DGKZ Diacylglycerol kinase in Sus scrofa

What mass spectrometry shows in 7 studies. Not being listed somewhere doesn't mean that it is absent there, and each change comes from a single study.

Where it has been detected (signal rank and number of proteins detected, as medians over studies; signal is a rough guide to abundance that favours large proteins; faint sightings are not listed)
- peripheral blood mononuclear cells — no. 1000 of 2800 (1 study)
- caudate nucleus — no. 1700 of 5100 (1 study)
- cerebral cortex — no. 1900 of 4600 (1 study)
- left atrium — no. 2200 of 5200 (1 study)
- right atrium — no. 2300 of 5200 (1 study)
- pituitary gland — no. 2600 of 6400 (1 study)
- left ventricle — no. 2500 of 5000 (1 study)
- right ventricle — no. 2500 of 5000 (1 study)
- liver — no. 3500 of 5600 (1 study)
- pancreatic ductal organoids — no. 4800 of 8300 (1 study)
- pancreas — no. 4800 of 6900 (1 study)